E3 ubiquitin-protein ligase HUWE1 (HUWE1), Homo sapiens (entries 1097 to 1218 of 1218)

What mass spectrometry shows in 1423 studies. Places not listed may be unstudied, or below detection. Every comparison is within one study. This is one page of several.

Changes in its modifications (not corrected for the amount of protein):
S2365 phosphorylation (Q7Z6Z7): DYRK1A(WT)-SFB overexpression vs parental, in human RPE-1 retinal pigment epithelial cells: 1.4× lower (n=4)
S2365 phosphorylation (Q7Z6Z7): kinase-dead DYRK1A(K188R)-SFB vs wild-type DYRK1A-SFB overexpression, in human RPE-1 retinal pigment epithelial cells: 1.4× higher (n=4)
S2365 phosphorylation (Q7Z6Z7): LB-100 (4 µM, 12 h) vs untreated, in human SW-480 colorectal adenocarcinoma cells: 1.9× higher (n=4)
S2370 phosphorylation (Q7Z6Z7): brigatinib (2.5 µM, 24 h) vs untreated, in human OVCAR-8 ovarian cancer cells: 2.4× lower (n=3)
S2593 phosphorylation (Q7Z6Z7): CRP-XL (10 µg/ml, 5 min) vs resting, in washed blood platelets from healthy adult volunteers: 2.6× higher (n=5)
S2593 phosphorylation (Q7Z6Z7): 10% serum (10 min) vs untreated, in human cardiac myocytes (HCM) in culture: 110× higher (n=4)
S2593 phosphorylation (Q7Z6Z7): 10% serum (10 min) vs untreated, in human HaCaT cells: 260× higher (n=4)
S2593 phosphorylation (Q7Z6Z7): USP7 inhibitor (4 h) vs untreated, in human retinal pigment epithelial cells: 2.3× lower (n=2)
S2593 phosphorylation (Q7Z6Z7): okadaic acid vs untreated, in human retinal pigment epithelial cells: 1.4× lower (n=3)
S2595 phosphorylation (Q7Z6Z7): CRP-XL (10 µg/ml, 5 min) vs resting, in washed blood platelets from healthy adult volunteers: 1.6× higher (n=5)
S2595 phosphorylation (Q7Z6Z7): 10% serum (10 min) vs untreated, in human cardiac myocytes (HCM) in culture: 1.6× higher (n=4)
S2595 phosphorylation (Q7Z6Z7): 10% serum (10 min) vs untreated, in human HaCaT cells: 5.6× higher (n=4)
S2595 phosphorylation (Q7Z6Z7): cisplatin for 24 h vs untreated, V5 control cells, in human OVCAR5 ovarian cancer cells: 1.7× lower (n=4)
S2600 phosphorylation (Q7Z6Z7): cisplatin for 24 h vs untreated, V5 control cells, in human OVCAR5 ovarian cancer cells: 1.7× lower (n=4)
S2619 phosphorylation (Q7Z6Z7): CRP-XL (10 µg/ml, 5 min) vs resting, in washed blood platelets from healthy adult volunteers: 1.4× lower (n=5)
S2718 phosphorylation (Q7Z6Z7): vvDD-IL2 vaccinia virus infection vs mock, in human PANC-1 pancreatic carcinoma cells: 3.6× higher (n=4)
S2724 phosphorylation (Q7Z6Z7): vvDD-IL2 vaccinia virus infection vs mock, in human PANC-1 pancreatic carcinoma cells: 4× higher (n=4)
S2887 phosphorylation (Q7Z6Z7): 10% serum (10 min) vs untreated, in human DLD-1 cells: 2.4× lower (n=4)
S2887 phosphorylation (Q7Z6Z7): DYRK1B-SFB overexpression (doxycycline, 36 h) vs DYRK1B control line, in human RPE1 epithelial cells: 1.4× higher (n=2)
S2888 phosphorylation (Q7Z6Z7): 10% serum (10 min) vs untreated, in human ML-1 cells: 950× higher (n=4)
S2888 phosphorylation (Q7Z6Z7): cisplatin for 24 h vs untreated, V5-CT45 cells, in human OVCAR5 ovarian cancer cells: 2.2× higher (n=4)
S2888 phosphorylation (Q7Z6Z7): DYRK1A(WT)-SFB overexpression vs parental, in human RPE-1 retinal pigment epithelial cells: 1.5× higher (n=4)
S2888 phosphorylation (Q7Z6Z7): kinase-dead DYRK1A(K188R)-SFB vs wild-type DYRK1A-SFB overexpression, in human RPE-1 retinal pigment epithelial cells: 1.6× lower (n=4)
S2888 phosphorylation (Q7Z6Z7): 4 days vs 0 min of differentiation, in human pluripotent stem cells differentiating into cerebral organoids: 1.4× higher (n=4)
S2888 phosphorylation (Q7Z6Z7): 8 days vs 0 min of differentiation, in human pluripotent stem cells differentiating into cerebral organoids: 1.3× higher (n=4)
S2888 phosphorylation (Q7Z6Z7): LB-100 (4 µM, 12 h) vs untreated, in human SW-480 colorectal adenocarcinoma cells: 1.6× higher (n=4)
S2918 phosphorylation (Q7Z6Z7): DYRK1B-SFB overexpression (doxycycline, 36 h) vs DYRK1B control line, in human RPE1 epithelial cells: 1.4× lower (n=2)
S3051 phosphorylation (Q7Z6Z7): vvDD-IL2 vaccinia virus infection vs mock, in human PANC-1 pancreatic carcinoma cells: 1.6× higher (n=4)
S3052 phosphorylation (Q7Z6Z7): vvDD-IL2 vaccinia virus infection vs mock, in human PANC-1 pancreatic carcinoma cells: 1.5× higher (n=4)
S3116 phosphorylation (Q7Z6Z7): 10% serum (10 min) vs untreated, in human HaCaT cells: 100× higher (n=4)
S3122 phosphorylation (Q7Z6Z7): 10% serum (10 min) vs untreated, in human cardiac myocytes (HCM) in culture: 1.6× lower (n=4)
S3127 phosphorylation (Q7Z6Z7): Salmonella infection (2 h) vs uninfected, in human HCT116 cells: 1.6× lower (n=3)
S3127 phosphorylation (Q7Z6Z7): 10 µM ALGERNON (72 h) vs untreated, in human U251 glioblastoma cells: 1.8× higher (n=4)
S3135 phosphorylation (Q7Z6Z7): LB-100 (4 µM, 12 h) vs untreated, in human SW-480 colorectal adenocarcinoma cells: 2× higher (n=4)
S3165 phosphorylation (Q7Z6Z7): 10% serum (10 min) vs untreated, in human ML-1 cells: 1.8× lower (n=4)
S3165 phosphorylation (Q7Z6Z7): LB-100 (4 µM, 12 h) vs untreated, in human SW-480 colorectal adenocarcinoma cells: quantified only in LB-100 (n=4)
S3248 phosphorylation (Q7Z6Z7): 8 days vs 0 min of differentiation, in human pluripotent stem cells differentiating into cerebral organoids: 1.8× lower (n=4)
S3373 phosphorylation (Q7Z6Z7): 10% serum (10 min) vs untreated, in human DLD-1 cells: 3.9× lower (n=4)
S3373 phosphorylation (Q7Z6Z7): cisplatin for 24 h vs untreated, V5-CT45 cells, in human OVCAR5 ovarian cancer cells: 3.3× lower (n=4)
S3373 phosphorylation (Q7Z6Z7): vvDD-IL2 vaccinia virus infection vs mock, in human PANC-1 pancreatic carcinoma cells: 1.3× lower (n=4)
S3373 phosphorylation (Q7Z6Z7): USP7 inhibitor (2 h) vs untreated, in human retinal pigment epithelial cells: 2.9× lower (n=3)
S3373 phosphorylation (Q7Z6Z7): USP7 inhibitor (4 h) vs untreated, in human retinal pigment epithelial cells: 2.6× lower (n=2)
S3373 phosphorylation (Q7Z6Z7): okadaic acid vs untreated, in human retinal pigment epithelial cells: 1.9× lower (n=3)
S3447 phosphorylation (Q7Z6Z7): copanlisib plus subasumstat (24 h) vs vehicle control (24 h), in human pancreatic ductal adenocarcinoma cells: 1.7× higher (n=3)
S3555 phosphorylation (Q7Z6Z7): okadaic acid vs untreated, in human retinal pigment epithelial cells: 1.6× lower (n=3)
S3560 phosphorylation (Q7Z6Z7): 10% serum (10 min) vs untreated, in human HepG2 cells: 5.8× higher (n=4)
S3662 phosphorylation (Q7Z6Z7): 30 min anti-IgM stimulation vs unstimulated, both with DMSO solvent, in human BL-2 Burkitt lymphoma cells: 2.4× higher (n=2)
S3662 phosphorylation (Q7Z6Z7): 10% serum (10 min) vs untreated, in human cardiac myocytes (HCM) in culture: 2.6× higher (n=4)
S3662 phosphorylation (Q7Z6Z7): MRTX1257 (24 h) vs DMSO, in human NCI-H358 lung cancer cells: 1.6× lower (n=4)
S3662 phosphorylation (Q7Z6Z7): vvDD-IL2 vaccinia virus infection vs mock, in human PANC-1 pancreatic carcinoma cells: 1.4× higher (n=4)
S3662 phosphorylation (Q7Z6Z7): USP7 inhibitor (4 h) vs untreated, in human retinal pigment epithelial cells: 1.4× higher (n=2)
S3662 phosphorylation (Q7Z6Z7): SCF (30 min) vs untreated, in human skin-derived mast cells cultured from skin: quantified only in SCF 30 min (n=3)
S3662 phosphorylation (Q7Z6Z7): SCF (30 min) vs untreated, in human skin-derived mast cells cultured from foreskin tissue: quantified only in SCF 30 min (n=3)
S3662 phosphorylation (Q7Z6Z7): lipid-tethered Siglec-9 glycopolypeptide vs vehicle, both with LPS for 5 min, in CMAS knockout THP-1 macrophages stimulated with LPS: 1.8× higher (n=3)
S3682 phosphorylation (Q7Z6Z7): 10% serum (10 min) vs untreated, in human cardiac myocytes (HCM) in culture: 5.1× lower (n=4)
S3752 phosphorylation (Q7Z6Z7): 10% serum (10 min) vs untreated, in human HaCaT cells: 2.4× higher (n=4)
S3752 phosphorylation (Q7Z6Z7): Salmonella infection for 2 h vs 30 min, in human HCT116 cells: 1.6× lower (n=3)
S3752 phosphorylation (Q7Z6Z7): DYRK1B-SFB overexpression (doxycycline, 36 h) vs DYRK1B control line, in human RPE1 epithelial cells: 1.8× higher (n=2)
S3752 phosphorylation (Q7Z6Z7): LB-100 (4 µM, 12 h) vs untreated, in human SW-480 colorectal adenocarcinoma cells: 2.5× higher (n=4)
S3753 phosphorylation (Q7Z6Z7): 30 min anti-IgM stimulation vs unstimulated, both with DMSO solvent, in human BL-2 Burkitt lymphoma cells: 1.5× higher (n=2)
S3753 phosphorylation (Q7Z6Z7): CRP-XL (10 µg/ml, 5 min) vs resting, in washed blood platelets from healthy adult volunteers: 1.3× lower (n=5)
S3753 phosphorylation (Q7Z6Z7): 10% serum (10 min) vs untreated, in human DLD-1 cells: 2.7× higher (n=4)
S3757 phosphorylation (Q7Z6Z7): 10% serum (10 min) vs untreated, in human DLD-1 cells: 1.7× higher (n=4)
S3757 phosphorylation (Q7Z6Z7): DYRK1B-SFB overexpression (doxycycline, 36 h) vs DYRK1B control line, in human RPE1 epithelial cells: 1.7× higher (n=2)
S3757 phosphorylation (Q7Z6Z7): 8 days vs 0 min of differentiation, in human pluripotent stem cells differentiating into cerebral organoids: 1.3× higher (n=4)
S3760 phosphorylation (Q7Z6Z7): 30 min anti-IgM stimulation vs unstimulated, both with DMSO solvent, in human BL-2 Burkitt lymphoma cells: 1.4× higher (n=2)
S3760 phosphorylation (Q7Z6Z7): 10% serum (10 min) vs untreated, in human HaCaT cells: 22× lower (n=4)
S3797 phosphorylation (Q7Z6Z7): cisplatin for 24 h vs untreated, V5-CT45 cells, in human OVCAR5 ovarian cancer cells: quantified only in CT45 cisplatin 24h (n=4)
S3808 phosphorylation (Q7Z6Z7): monkeypox virus infection (24 h) vs mock, in human foreskin fibroblast HFF-1 cells: 1.7× higher (n=5)
S3808 phosphorylation (Q7Z6Z7): LB-100 (4 µM, 12 h) vs untreated, in human SW-480 colorectal adenocarcinoma cells: 1.6× higher (n=4)
S3808 phosphorylation (Q7Z6Z7): 10 µM L41 (72 h) vs untreated, in human U251 glioblastoma cells: 2.1× lower (n=4)
S3808 phosphorylation (Q7Z6Z7): 10 µM ALGERNON (72 h) vs untreated, in human U251 glioblastoma cells: 2.9× lower (n=4)
S3816 phosphorylation (Q7Z6Z7): 10% serum (10 min) vs untreated, in human HepG2 cells: 2.5× higher (n=4)
S3816 phosphorylation (Q7Z6Z7): cisplatin for 24 h vs untreated, V5 control cells, in human OVCAR5 ovarian cancer cells: 3.7× higher (n=4)
S3816 phosphorylation (Q7Z6Z7): cisplatin for 24 h vs untreated, V5-CT45 cells, in human OVCAR5 ovarian cancer cells: 3× higher (n=4)
S3816 phosphorylation (Q7Z6Z7): 8 days vs 0 min of differentiation, in human pluripotent stem cells differentiating into cerebral organoids: 1.3× higher (n=4)
S3816 phosphorylation (Q7Z6Z7): 10 µM ALGERNON (72 h) vs untreated, in human U251 glioblastoma cells: 1.5× lower (n=4)
S3827 phosphorylation (Q7Z6Z7): 10 µM ALGERNON (72 h) vs untreated, in human U251 glioblastoma cells: 2.2× lower (n=4)
S3906 phosphorylation (Q7Z6Z7): 2 µM rosiglitazone vs solvent control, in differentiated human SGBS adipocytes at day 12: 1.8× higher (n=4)
S3919 phosphorylation (Q7Z6Z7): CRP-XL (10 µg/ml, 5 min) vs resting, in washed blood platelets from healthy adult volunteers: 2.5× higher (n=5)
S3919 phosphorylation (Q7Z6Z7): MRTX1257 (24 h) vs DMSO, in human NCI-H358 lung cancer cells: 1.5× lower (n=4)
S3919 phosphorylation (Q7Z6Z7): 10% serum (10 min) vs untreated, in human HaCaT cells: 1.8× higher (n=4)
S3919 phosphorylation (Q7Z6Z7): advanced heart failure vs non-failing control, in left ventricle myocardium of adult humans: 2.1× higher (n=8)
S3919 phosphorylation (Q7Z6Z7): ARS-1620 (24 h) vs DMSO, in human MIA PaCa-2 pancreatic cancer cells grown in 3D ultra-low adherence culture: 3.3× lower (n=3)
S3919 phosphorylation (Q7Z6Z7): kinase-dead DYRK1A(K188R)-SFB vs wild-type DYRK1A-SFB overexpression, in human RPE-1 retinal pigment epithelial cells: 2.3× higher (n=4)
S3919 phosphorylation (Q7Z6Z7): lipid-tethered Siglec-9 glycopolypeptide vs vehicle, both with LPS for 5 min, in CMAS knockout THP-1 macrophages stimulated with LPS: 1.7× higher (n=3)
S3919 phosphorylation (Q7Z6Z7): trametinib (1 µM, 2 h) vs DMSO, in human WM239a melanoma cells stably expressing BRAF V600E: 3× lower (n=4)
S648 phosphorylation (Q7Z6Z7): 18 nM carfilzomib (24 h) vs DMSO, in human MM.1S multiple myeloma cells: 7.2× higher (n=3)
S649 phosphorylation (Q7Z6Z7): cisplatin for 24 h vs untreated, V5 control cells, in human OVCAR5 ovarian cancer cells: 1.9× lower (n=4)
S649 phosphorylation (Q7Z6Z7): cisplatin for 24 h vs untreated, V5-CT45 cells, in human OVCAR5 ovarian cancer cells: 2.3× lower (n=4)
T1123 phosphorylation (Q7Z6Z7): 10% serum (10 min) vs untreated, in human BT-474 cells: 44× higher (n=4)
T1722 phosphorylation (Q7Z6Z7): 10% serum (10 min) vs untreated, in human cardiac myocytes (HCM) in culture: 1.7× higher (n=4)
T1722 phosphorylation (Q7Z6Z7): MRTX1257 (24 h) vs DMSO, in human NCI-H358 lung cancer cells: 2.1× lower (n=4)
T1722 phosphorylation (Q7Z6Z7): okadaic acid vs untreated, in human retinal pigment epithelial cells: 1.8× higher (n=3)
T1905 phosphorylation (Q7Z6Z7): vvDD-IL2 vaccinia virus infection vs mock, in human PANC-1 pancreatic carcinoma cells: 1.5× lower (n=4)
T1905 phosphorylation (Q7Z6Z7): kinase-dead DYRK1A(K188R)-SFB vs wild-type DYRK1A-SFB overexpression, in human RPE-1 retinal pigment epithelial cells: 1.4× lower (n=4)
T1927 phosphorylation (Q7Z6Z7): DYRK1A(WT)-SFB overexpression vs parental, in human RPE-1 retinal pigment epithelial cells: 2.1× lower (n=4)
T1927 phosphorylation (Q7Z6Z7): kinase-dead DYRK1A(K188R)-SFB vs wild-type DYRK1A-SFB overexpression, in human RPE-1 retinal pigment epithelial cells: 2.2× higher (n=4)
T2366 phosphorylation (Q7Z6Z7): 4 days vs 0 min of differentiation, in human pluripotent stem cells differentiating into cerebral organoids: 1.7× lower (n=4)
T2366 phosphorylation (Q7Z6Z7): 8 days vs 0 min of differentiation, in human pluripotent stem cells differentiating into cerebral organoids: 2.1× lower (n=4)
T2554 phosphorylation (Q7Z6Z7): 10% serum (10 min) vs untreated, in human cardiac myocytes (HCM) in culture: 3.8× higher (n=4)
T2554 phosphorylation (Q7Z6Z7): 10% serum (10 min) vs untreated, in human HepG2 cells: 12× higher (n=4)
T2554 phosphorylation (Q7Z6Z7): 10% serum (10 min) vs untreated, in human ML-1 cells: 6× higher (n=4)
T2889 phosphorylation (Q7Z6Z7): BRAF inhibitor-resistant vs sensitive A375 cells, in human A375 melanoma cells: 7.1× higher (n=3)
T2889 phosphorylation (Q7Z6Z7): Salmonella infection (30 min) vs uninfected, in human HCT116 cells: 2× higher (n=3)
T2889 phosphorylation (Q7Z6Z7): Salmonella infection (2 h) vs uninfected, in human HCT116 cells: 2× higher (n=3)
T2889 phosphorylation (Q7Z6Z7): z-VAD-FMK added to carfilzomib vs carfilzomib alone, in human MM.1S multiple myeloma cells: 2.8× higher (n=3)
T2889 phosphorylation (Q7Z6Z7): USP7 inhibitor (2 h) vs untreated, in human retinal pigment epithelial cells: 1.6× higher (n=3)
T2889 phosphorylation (Q7Z6Z7): USP7 inhibitor (4 h) vs untreated, in human retinal pigment epithelial cells: 1.7× higher (n=2)
T2889 phosphorylation (Q7Z6Z7): DYRK1B-SFB overexpression (doxycycline, 36 h) vs DYRK1B control line, in human RPE1 epithelial cells: 2.1× higher (n=2)
T2889 phosphorylation (Q7Z6Z7): kinase-dead DYRK1A(K188R)-SFB vs wild-type DYRK1A-SFB overexpression, in human RPE-1 retinal pigment epithelial cells: 1.5× lower (n=4)
T2889 phosphorylation (Q7Z6Z7): differentiated adipocytes (solvent) vs preadipocytes, in differentiated human SGBS adipocytes at day 12 vs human SGBS preadipocytes: 1.9× higher (n=4)
T2889 phosphorylation (Q7Z6Z7): LB-100 (4 µM, 12 h) vs untreated, in human SW-480 colorectal adenocarcinoma cells: 1.9× higher (n=4)
T2889 phosphorylation (Q7Z6Z7): lipid-tethered Siglec-9 glycopolypeptide vs vehicle, both with LPS for 5 min, in CMAS knockout THP-1 macrophages stimulated with LPS: 1.7× higher (n=3)
T2995 phosphorylation (Q7Z6Z7): 10% serum (10 min) vs untreated, in human BT-474 cells: 20× higher (n=4)
T3152 phosphorylation (Q7Z6Z7): 10% serum (10 min) vs untreated, in human BT-474 cells: 5.4× lower (n=4)
T3152 phosphorylation (Q7Z6Z7): 10% serum (10 min) vs untreated, in human ML-1 cells: 1.6× higher (n=4)
T3171 phosphorylation (Q7Z6Z7): 10% serum (10 min) vs untreated, in human cardiac myocytes (HCM) in culture: 2.3× lower (n=4)
T3924 phosphorylation (Q7Z6Z7): CRP-XL (10 µg/ml, 5 min) vs resting, in washed blood platelets from healthy adult volunteers: 2.1× higher (n=5)
T3924 phosphorylation (Q7Z6Z7): 10% serum (10 min) vs untreated, in human BT-474 cells: 2.8× higher (n=4)
T3924 phosphorylation (Q7Z6Z7): 10% serum (10 min) vs untreated, in human cardiac myocytes (HCM) in culture: 3.9× higher (n=4)
T3927 phosphorylation (Q7Z6Z7): additional 10% serum (10 min) vs untreated, in human SU-DHL-4 cells: 3.2× higher (n=4)